# Mus musculus Bysl Bystin

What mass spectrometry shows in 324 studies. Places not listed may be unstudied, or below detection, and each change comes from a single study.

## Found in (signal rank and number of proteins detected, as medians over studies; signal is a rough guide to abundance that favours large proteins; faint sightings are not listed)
N9 microglia; rank 510 of 6300 (1 study)
CGR8 cells; rank 560 of 6000 (1 study)
activated CD4+ T cells; rank 640 of 4600 (2 studies, 540 to 730)
pluripotent stem cells; rank 980 of 7000 (1 study)
NSC-34 cells; rank 950 of 6300 (1 study)
embryo; rank 920 of 5700 (1 study)
gastruloids; rank 880 of 5000 (1 study)
BMA3.1A7 cells; rank 930 of 5500 (1 study)
MH22a cells; rank 1000 of 6300 (1 study)
ML-1 cells; rank 1100 of 7000 (1 study)
RAW264.7 cells; rank 1000 of 5300 (3 studies, 540 to 1500)
head; rank 1000 of 5800 (1 study)
muscle satellite cells; rank 740 of 2700 (1 study)
Neuro-2a cells; rank 1200 of 6900 (3 studies, 1100 to 1600)
somites; rank 1300 of 7500 (1 study)
activated B cells; rank 1300 of 7800 (2 studies, 870 to 1700)
anterior presomitic mesoderm; rank 1300 of 7500 (1 study)
Pfa1 cells; rank 960 of 4100 (1 study)
retinal progenitor cells; rank 1100 of 4700 (1 study)
B16-F10 cells; rank 1400 of 7400 (1 study)
embryonic stem cells; rank 1100 of 4900 (26 studies, middle half 890 to 1300)
posterior presomitic mesoderm; rank 1400 of 7400 (1 study)
Ba/F3 cells; rank 1200 of 4900 (3 studies, 1000 to 2000)
thymus; rank 1500 of 7900 (2 studies, 1200 to 1800)
CD8+ T cells; rank 1400 of 6600 (13 studies, middle half 1300 to 1900)
Th2 cells; rank 1400 of 7200 (2 studies, 1000 to 1900)
BV-2 cells; rank 1400 of 6200 (3 studies, 1200 to 1700)
cytotoxic T cells; rank 1400 of 6600 (5 studies, 1300 to 1900)
lung adenocarcinoma cells; rank 1400 of 5500 (1 study)
J774A.1 cells; rank 1400 of 5900 (1 study)
activated splenocytes; rank 1300 of 5000 (1 study)
spinal cord neural stem cells; rank 1400 of 5400 (1 study)
neuroblastoma tumor; rank 1800 of 8200 (2 studies, 1400 to 2100)
intestinal organoids; rank 1400 of 5300 (2 studies, 1100 to 1800)
embryonic fibroblasts; rank 1500 of 5900 (20 studies, middle half 1200 to 1700)
kidney medullary cells; rank 1300 of 4200 (1 study)
immortalized macrophages; rank 1400 of 4900 (1 study)
MEF cells; rank 1400 of 5100 (1 study)
LLC cells; rank 1500 of 5500 (1 study)
spermatocytes; rank 1700 of 7000 (1 study)
spermatogonia; rank 1500 of 5900 (2 studies, 1300 to 1700)
pancreatic cancer organoids; rank 1500 of 5100 (1 study)
induced regulatory T cells; rank 1300 of 3800 (1 study)
LM3 cells; rank 1600 of 5800 (1 study)
Th17 cells; rank 1500 of 4600 (2 studies, 1200 to 1700)
immortalized bone marrow-derived macrophages; rank 1500 of 4800 (4 studies, 930 to 1800)
lung tumor-derived cells; rank 960 of 1800 (1 study)
naive CD4+ T cells; rank 1400 of 3800 (3 studies, 1000 to 1800)
pancreatic epithelial cells; rank 1700 of 5400 (1 study)
Hoxb8 progenitor cells; rank 1600 of 4800 (1 study)
CLU177 cells; rank 1500 of 4100 (1 study)
blood progenitor cells; rank 2100 of 8300 (1 study)
NIH-3T3 cells; rank 1600 of 4600 (8 studies, middle half 1500 to 1800)
preCFU-E bone marrow progenitors; rank 1600 of 4400 (1 study)
IMG microglial cells; rank 2200 of 7700 (2 studies, 2100 to 2200)
intestinal crypts; rank 1500 of 3800 (2 studies, 1400 to 1700)
B16 cells; rank 1900 of 5600 (1 study)
neocortex; rank 1800 of 5100 (1 study)
spinal cord stem cell cultures; rank 2200 of 7700 (1 study)
Y1 cells; rank 1500 of 3400 (1 study)
bone marrow inflammatory monocytes; rank 2100 of 6700 (1 study)
spleen B cells; rank 2000 of 5900 (2 studies, 1800 to 2200)
fibroblasts; rank 2100 of 6400 (2 studies, 1700 to 2400)
small cell lung cancer cells; rank 2000 of 5700 (1 study)
lymph node T cells; rank 2200 of 7000 (1 study)
C2C12 cells; rank 2000 of 6100 (2 studies, 1900 to 2200)
T cells; rank 2100 of 6100 (3 studies, 1300 to 2700)
iKras PDAC cells; rank 1900 of 5100 (1 study)
blastocyst; rank 1800 of 4400 (3 studies, 1300 to 2300)
hepatoma cells; rank 2500 of 8600 (1 study)
MutuDC cells; rank 2200 of 6400 (1 study)
T-cell blasts; rank 1800 of 4100 (1 study)
naive CD8+ T cells; rank 1900 of 4700 (2 studies, 1700 to 2100)
CD4+ T cells; rank 2400 of 7100 (7 studies, 2100 to 3000)
colon; rank 2600 of 8200 (4 studies, 1900 to 3900)
pre-B cells; rank 1600 of 3100 (1 study)
B cells; rank 2200 of 6000 (3 studies, 1500 to 2400)
colon epithelial cells; rank 2400 of 6800 (3 studies, 1800 to 3800)
AML cells; rank 2200 of 5600 (1 study)
pancreatic cancer cells; rank 2400 of 7100 (1 study)
preMegE bone marrow progenitors; rank 1900 of 4200 (1 study)
primary myoblasts; rank 2100 of 5000 (2 studies, 1500 to 2700)
Pfa1 embryonic fibroblasts; rank 1300 of 1900 (1 study)
hematopoietic progenitor cells; rank 2400 of 6600 (1 study)
marginal zone B cells; rank 2100 of 4900 (1 study)
splenic marginal zone B cells; rank 2100 of 4900 (1 study)
mIMCD-3 cells; rank 2100 of 5100 (2 studies, 1900 to 2300)
GT1-7 cells; rank 1900 of 4200 (1 study)
natural killer cells; rank 2000 of 4600 (2 studies, 1800 to 2200)
muscle stem cells; rank 2300 of 5900 (2 studies, 1700 to 2900)
neural stem cells; rank 1900 of 4000 (3 studies, 1000 to 2500)
MPC3 cells; rank 1500 of 2500 (1 study)
cancer-associated fibroblasts; rank 2300 of 5500 (1 study)
cardiac outflow tract; rank 2500 of 6200 (1 study)
spleen; rank 2700 of 7000 (10 studies, middle half 2400 to 3300)
Paneth cells; rank 2200 of 4600 (1 study)
embryo head; rank 2800 of 7400 (1 study)
pancreas; rank 2900 of 7400 (2 studies, 2600 to 3100)
Hepa 1-6 cells; rank 2600 of 6100 (2 studies, 2200 to 3000)
skin fibroblasts; rank 2500 of 5400 (1 study)
E0771 cells; rank 2600 of 6000 (1 study)
cortical astrocytes; rank 2800 of 6500 (1 study)
Paneth cells (Mus musculus with Salmonella enterica); rank 2300 of 4600 (1 study)
osteoclasts; rank 2000 of 3400 (1 study)
RAW264.7 cells (Mus musculus with Streptococcus suis); rank 1800 of 2800 (1 study)
AML12 cells; rank 2200 of 4100 (3 studies, 1700 to 2300)
KPK cells; rank 2100 of 3700 (1 study)
lens; rank 2000 of 3200 (1 study)
lung tumor; rank 2600 of 5000 (2 studies, 2000 to 3100)
mammary tumor cells; rank 1900 of 2700 (1 study)
colon (Mus musculus with Citrobacter rodentium); rank 2500 of 4700 (1 study)
spleen T cells; rank 2100 of 3300 (1 study)
spinal cord macrophages; rank 3400 of 8400 (1 study)
γδT17 cells; rank 3000 of 6100 (1 study)
cortical neurons (Mus musculus with West Nile virus); rank 2700 of 4800 (1 study)
paw skin; rank 3200 of 6900 (2 studies, 3100 to 3400)
blood myeloid cells; rank 3000 of 6000 (1 study)
kidney; rank 3400 of 7500 (4 studies, 1500 to 5600)
bone marrow pro/pre-B cells; rank 2500 of 4200 (1 study)
retina; rank 3100 of 6100 (3 studies, 2700 to 4700)
microglia; rank 3200 of 6300 (7 studies, 1100 to 5200)
bone marrow-derived macrophages; rank 3200 of 6300 (6 studies, 1700 to 4400)
ovary; rank 3300 of 6900 (2 studies, 3100 to 3600)
colon epithelium (Mus musculus with Citrobacter rodentium); rank 3200 of 6300 (1 study)
KP-1 cells; rank 2500 of 3600 (1 study)
small intestine; rank 3200 of 6000 (2 studies, 2700 to 3600)
intestinal epithelial cells; rank 3500 of 7300 (1 study)
glomeruli; rank 4100 of 9700 (1 study)
gastric epithelial cells; rank 2800 of 4400 (1 study)
hepatocytes; rank 3400 of 6600 (3 studies, 1200 to 3700)
bEnd.3 cells; rank 3100 of 5300 (2 studies, 3000 to 3100)
fetal liver HSPCs; rank 2600 of 3800 (1 study)
tenocytes; rank 3400 of 6200 (1 study)
round spermatids; rank 3600 of 7000 (1 study)
visceral adipose tissue; rank 4000 of 8700 (1 study)
subcutaneous adipose tissue; rank 4000 of 8700 (1 study)
peritoneal macrophages; rank 3600 of 6800 (1 study)
small intestine epithelium; rank 3100 of 4900 (1 study)
bone marrow; rank 3900 of 7600 (2 studies, 3800 to 4000)
cortical neurons; rank 3500 of 6000 (5 studies, 2800 to 4300)
liver; rank 3800 of 6800 (18 studies, middle half 3500 to 4400)
brown adipose tissue; rank 4100 of 7900 (1 study)
MIN6 cells; rank 4300 of 8300 (1 study)
testis; rank 4300 of 8400 (3 studies, 1600 to 5000)
pericytes; rank 3300 of 5000 (1 study)
cerebellum; rank 3600 of 5500 (1 study)
intestine; rank 3800 of 6200 (2 studies, 2500 to 5100)
cultured microglia; rank 4100 of 7000 (1 study)
lung fibroblasts; rank 4100 of 7100 (1 study)
kidney glomerulus; rank 4600 of 8800 (1 study)
primary neurons; rank 4800 of 9200 (1 study)
stomach; rank 4400 of 7700 (2 studies, 4200 to 4700)
liver sinusoidal endothelial cells; rank 4100 of 6500 (1 study)
mini-oocytes; rank 4000 of 6000 (1 study)
femur; rank 4100 of 6200 (1 study)
mast cells; rank 4300 of 6600 (1 study)
glomerulus; rank 4200 of 6300 (1 study)
hippocampal neurons; rank 4800 of 8000 (1 study)
podocytes; rank 4700 of 7400 (1 study)
pelvis; rank 4300 of 6100 (1 study)
large intestine; rank 4700 of 7300 (1 study)
hypothalamus; rank 4400 of 6300 (1 study)
splenic red pulp macrophages; rank 4400 of 6400 (1 study)
forearm bone; rank 4400 of 6400 (1 study)
lung; rank 5100 of 7900 (7 studies, 2600 to 6800)
gonadal white adipocytes; rank 5000 of 7600 (1 study)
brain endothelial cells; rank 5000 of 7200 (1 study)
brain; rank 5900 of 10000 (2 studies, 5400 to 6500)
striatum; rank 5600 of 8800 (1 study)

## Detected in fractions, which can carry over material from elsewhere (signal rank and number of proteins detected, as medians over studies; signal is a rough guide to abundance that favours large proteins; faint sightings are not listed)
pluripotent stem cells, chromatin; rank 260 of 5600 (1 study)
embryonic stem cells, mitotic chromosomes; rank 300 of 3100 (1 study)
embryonic stem cells, chromatin; rank 360 of 3500 (5 studies, 260 to 500)
leptotene/zygotene spermatocytes, chromatin; rank 290 of 1700 (1 study)
C2C12 cells, nucleus; rank 620 of 5800 (1 study)
J774 macrophages, light membranes; rank 480 of 3100 (1 study)
early differentiated embryonic stem cells, chromatin; rank 610 of 4200 (1 study)
embryonic stem cells, nucleus; rank 690 of 4200 (3 studies, 570 to 1100)
epiblast stem cells, chromatin; rank 680 of 4000 (1 study)
iKras PDAC cells, RNA-bound proteins (OOPS interface); rank 650 of 2200 (1 study)
stem cells, chromatin; rank 1100 of 4600 (1 study)
C2C12 cells, cytoplasm; rank 1800 of 6900 (1 study)
bone marrow, cytoplasm; rank 1900 of 7300 (1 study)

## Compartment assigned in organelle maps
nucleus; liver, RAW264.7 cells
nucleus, non-chromatin; E14TG2a cells

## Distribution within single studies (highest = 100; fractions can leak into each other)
blastocyst 100, morula 65, 8-cell embryo 46, 4-cell embryo 20, down to MII oocytes 6
BV-2 cells 100, microglia 53, cultured microglia 16
liver 100, kidney 70, brain 50
paw skin 100, dorsal root ganglion 28, dorsal spinal cord 12
fractions of 4T1 cells: blebbisomes 100, small extracellular vesicles 65, large extracellular vesicles 55, 2800 g pellet 23, down to motile vesicles 12

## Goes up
8-cell embryo vs 4-cell embryo [mouse oocytes and preimplantation embryos]: 2.2x (n=3)
LPS + IL-4 stimulation vs naive [primary B cells from mouse lymph nodes, activated in culture]: 2.4x (n=3)
activated vs naive [primary B cells from mouse lymph nodes]: 3x (n=3)
LPS and IL-4 (24 h) vs naive [CD19+ B cells sorted from lymph nodes of adult C57BL/6 mice]: 2.5x (n=3)
TLR9 ligand added vs none, in wild-type B cells stimulated with anti-IgM and anti-CD40 [splenic CD23+ B cells from mice, purified and stimulated in vitro]: 1.4x (n=4)
TLR9 ligand added vs none, in Rock1 knockout B cells stimulated with anti-IgM and anti-CD40 [splenic CD23+ B cells from mice, purified and stimulated in vitro]: 1.3x (n=4)
anti-CD40 + IL-4 (40 h) vs naive [B cells purified from lymph nodes of adult C57BL/6 mice]: 1.7x (n=3)
anti-IgM (40 h) vs naive [B cells purified from lymph nodes of adult C57BL/6 mice]: 2x (n=3)
anti-IgM + anti-CD40 (40 h) vs naive [B cells purified from lymph nodes of adult C57BL/6 mice]: 2.2x (n=3)
anti-IgM + anti-CD40 + IL-4 (40 h) vs naive [B cells purified from lymph nodes of adult C57BL/6 mice]: 2.3x (n=3)
anti-IgM + IL-4 (40 h) vs naive [B cells purified from lymph nodes of adult C57BL/6 mice]: 1.9x (n=3)
CD3/CD28 activation for 24 h vs non-stimulated, empty vector [primary CD4+ T cells from mice transduced with an empty vector]: 1.6x (n=4)
CD3/CD28 activation for 48 h vs non-stimulated, empty vector [primary CD4+ T cells from mice transduced with an empty vector]: 1.7x (n=4)
NAE1 knockout vs wild type [activated CD8+ T cells from mice]: 3.5x (n=4)
CD3/CD28 stimulation for 48 h vs not stimulated, Foxk1 knockout [CD8+ T cells from wild-type mice]: 1.8x (n=4)
wild-type C. rodentium-attached cells (6 dpi) vs uninfected [EpCAM+ colonic epithelial cells sorted from distal colon of C57BL/6 mice]: 1.7x (n=3)
CRM12 C. rodentium-attached cells (6 dpi) vs uninfected [EpCAM+ colonic epithelial cells sorted from distal colon of C57BL/6 mice]: 1.8x (n=3)
day 3 vs day 0 of reprogramming, wild-type [mouse embryonic fibroblasts and early iPSC colonies during reprogramming with Yamanaka factors]: 2x (n=3)
day 3 vs day 0 of reprogramming, CYLD-deficient [mouse embryonic fibroblasts and early iPSC colonies during reprogramming with Yamanaka factors]: 1.6x (n=3)
cardiac-specific Cox10 knockout vs wild type [heart of young mice]: 1.3x (n=5)
Pam3CSK4 (100 ng/mL, 6 h) vs untreated [immortalized bone-marrow-derived macrophages from mice]: 1.7x (n=3)
Pam3CSK4 priming then transfected Kdo2-lipid A vs untreated [immortalized bone-marrow-derived macrophages from mice]: 1.6x (n=3)
Pam3CSK4 priming then transfected lipid IVa vs untreated [immortalized bone-marrow-derived macrophages from mice]: 1.7x (n=3)
wild-type Citrobacter rodentium infection vs uninfected [intestinal epithelial cells isolated from the colon of mice]: 2x (n=2)
ischemia-reperfusion injury vs sham, both on control diet [kidney of male mice]: 1.9x (n=3)
ischemia-reperfusion injury vs sham, both on methionine-deprived diet [kidney of male mice]: 1.7x (n=3)
liver-specific Uox knockout vs control [kidney of mice with hepatocyte-specific Uox deletion and control mice]: 1.6x (n=6)
liver-specific Lonp1 knockout vs wild type [liver of mice]: 2.3x (n=3)
24 h activation with anti-CD3/CD28 vs resting, young mice [naive CD4+ T cells purified from spleens of mice]: 1.9x (n=3)
valinomycin with oleic acid vs valinomycin alone [mouse NIH-3T3 fibroblasts]: 1.9x (n=3)
round spermatids vs late diplotene spermatocytes [sorted male germ cells from mouse testis]: 1.6x (n=3)
spared nerve injury vs sham surgery, 14 days after [sciatic nerve of 4-week-old female mice]: 1.5x (n=5)
spared nerve injury vs sham surgery, 14 days after [sciatic nerve of 4-week-old male mice]: 1.6x (n=6)

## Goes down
Myc knockout vs control [splenic follicular B cells from mice, sorted and activated in culture with anti-IgM and IL-4 for 24 h]: 2.1x (n=3)
4 weeks vs 1 week of age [brain of C57BL/6J mice]: 2.4x (n=9)
C. rodentium-attached vs non-attached cells, wild-type infection at 6 dpi [EpCAM+ colonic epithelial cells sorted from distal colon of C57BL/6 mice]: 2.2x (n=3)
C. rodentium-attached vs non-attached cells, CRM12 infection at 6 dpi [EpCAM+ colonic epithelial cells sorted from distal colon of C57BL/6 mice]: 1.8x (n=3)
oxaliplatin (50 uM, 48 h) vs vehicle [cultured dorsal root ganglion explants of adult wild-type mice]: 2x (n=4)
oxaliplatin (25 uM, 48 h) vs vehicle [cultured dorsal root ganglion explants of adult wild-type mice]: 1.8x (n=4)
2i + LIF medium vs serum + LIF medium [chromatin purified by SPACE from 46C mouse embryonic stem cells]: 1.6x (n=2)
mTOR inhibitor (48 h) vs untreated [mouse E14 embryonic stem cells]: 1.8x (n=3)
50 nM rapamycin (40 h) vs DMSO in Elp3 knockout cells [mouse EPP2 pancreatic cancer cells with doxycycline-induced Cas9]: 1.5x (n=5)
day 4 neutrophils vs day 0 progenitors, control cells [neutrophils differentiated from mouse Hoxb8 cells for 4 days vs mouse Hoxb8 cell-derived progenitors, before differentiation]: 27x (n=3)
differentiated enterocyte-like state (Wnt inhibition with IWP-2) vs crypt-like state (Wnt stimulation with CHIR99021) [mini-gut organoids grown from mouse Lgr5+ intestinal stem cells in Matrigel]: 2.3x (n=3)
differentiated (Wnt inhibition, IWP-2) vs crypt-like (Wnt stimulation, CHIR99021) [mini-gut organoids grown in Matrigel from mouse Lgr5+ intestinal stem cells]: 2.3x (n=3)
4 weeks vs 1 week of age [kidney of C57BL/6J mice]: 2.1x (n=10)
postnatal day 1 vs embryonic day 15.5, wild type [whole lenses of postnatal day 1 C57BL/6J mice vs whole lenses of embryonic day 15.5 C57BL/6J mice]: 1.4x (n=3)
450 mOsm/l medium vs 350 mOsm/l control, both at 37 °C [quiescent primary lung fibroblasts from mice, grown to confluence in culture]: 1.4x (n=2)
IgE and IL-4 vs untreated [cultured primary mouse mast cells]: 1.5x (n=4)
P0 vs E17 [neocortex lysate of CD-1 mice]: 2.1x (n=3)
valinomycin vs vehicle [mouse NIH-3T3 fibroblasts]: 2.7x (n=3)
postnatal day 5 vs day 2 [oocytes isolated from mouse ovaries]: 2.2x (n=6)
postnatal day 15 vs day 10 [oocytes isolated from mouse ovaries]: 2.5x (n=6)
ERK inhibitor (24 h) vs DMSO [primary myoblasts isolated from mouse gastrocnemius muscle and expanded in culture]: 1.7x (n=3)
IFN-γ and LPS (24 h) vs untreated [mouse RAW264.7 macrophage cell line]: 2.3x (n=3, technical repeats)
IFN-γ activation vs resting [phagosomes isolated from RAW264.7 mouse macrophages]: 2.5x (n=3)
Pkp2 conditional knockout vs control [right ventricle of mice]: 1.4x (n=5)

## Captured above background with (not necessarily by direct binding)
FUS pull-down vs control pull-down [affinity pull-downs from cultured mouse cells]: 3.4x (n=4)
flow-sorted mitotic chromosomes vs mitotic lysate pellet [mitotic lysate pellet of metaphase-arrested mouse E14Tg2a embryonic stem cells]: 4.1x (n=3)
Smarca5-FLAG pull-down vs untagged wild-type control pull-down [anti-FLAG pull-downs from nuclear lysates of mouse embryonic stem cells]: 2.4x (n=3)
EU-labelled vs no-EU control, 2 h of NANOG degradation [EU-RNA click-chemistry pull-downs from mouse embryonic stem cells]: 2.7x (n=3)
POLE3-TurboID pull-down vs control [streptavidin pull-downs of biotinylated proteins from S-phase synchronized mouse NIH3T3 cells]: 3.4x (n=2)
EED pull-down from wild-type vs Eed knockout cells [anti-EED pull-downs from mouse trophoblast stem cells]: 2.2x (n=3)

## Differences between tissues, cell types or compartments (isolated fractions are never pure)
MoVes vs small EVs [extracellular vesicles from mouse 4T1 breast cancer cells]: 4.9x lower (n=3)
kidney vs brain [Mus musculus]: 1.4x higher (n=2)
kidney vs liver, ZT4 [Mus musculus nuclear extract]: 2.3x lower (n=3)
kidney vs liver, ZT7 [Mus musculus nuclear extract]: 2.2x lower (n=3)
liver vs brain [Mus musculus]: 2x higher (n=2)
lung vs liver, ZT7 [Mus musculus nuclear extract]: 2.6x lower (n=3)
nucleus vs whole cell input [mouse neural stem cells]: 1.9x higher (n=4)
exosomes vs parental cell lysate [Mus musculus T-cell blasts]: 2.2x higher (n=3)
exosomes vs parental cell lysate [Mus musculus T-cell blasts]: 2.9x lower (n=3)

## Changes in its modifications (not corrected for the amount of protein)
S166 phosphorylation (O54825): JAK2 V617F vs wild-type JAK2, both untreated [mouse Ba/F3 pro-B cells expressing JAK2]: 1.9x higher (n=4)
S166 phosphorylation (O54825): EPO vs untreated, wild-type JAK2 [mouse Ba/F3 pro-B cells expressing JAK2]: 3x lower (n=4)
S166 phosphorylation (O54825): ruxolitinib and EPO vs EPO alone, wild-type JAK2 [mouse Ba/F3 pro-B cells expressing JAK2]: 3.7x higher (n=4)
S166 phosphorylation (O54825): MEK inhibitor vs DMSO [mouse Ba/F3 pro-B cells expressing JAK2 V617F]: 1.7x lower (n=4)
S166 and/or S169 phosphorylation (O54825): 72 h of epiblast-like cell induction vs untreated [mouse embryonic stem cells (E14TG2a) differentiated towards epiblast-like cells]: 3x higher (n=4)
S169 phosphorylation (O54825): JAK2 V617F vs wild-type JAK2, both untreated [mouse Ba/F3 pro-B cells expressing JAK2]: 1.7x higher (n=4)
S169 phosphorylation (O54825): EPO vs untreated, wild-type JAK2 [mouse Ba/F3 pro-B cells expressing JAK2]: 3.2x lower (n=4)
S169 phosphorylation (O54825): ruxolitinib and EPO vs EPO alone, wild-type JAK2 [mouse Ba/F3 pro-B cells expressing JAK2]: 3.7x higher (n=4)
S169 phosphorylation (O54825): MEK inhibitor vs DMSO [mouse Ba/F3 pro-B cells expressing JAK2 V617F]: 1.8x lower (n=4)
S97 phosphorylation (O54825): JAK2 V617F vs wild-type JAK2, both untreated [mouse Ba/F3 pro-B cells expressing JAK2]: 2.8x lower (n=4)
S97 phosphorylation (O54825): 450 mOsm/l medium vs 350 mOsm/l control, both at 37 °C [quiescent primary lung fibroblasts from mice, grown to confluence in culture]: 1.5x lower (n=2)
T163 phosphorylation (O54825): MEK inhibitor vs DMSO [mouse Ba/F3 pro-B cells expressing JAK2 V617F]: quantified only in DMSO (n=4)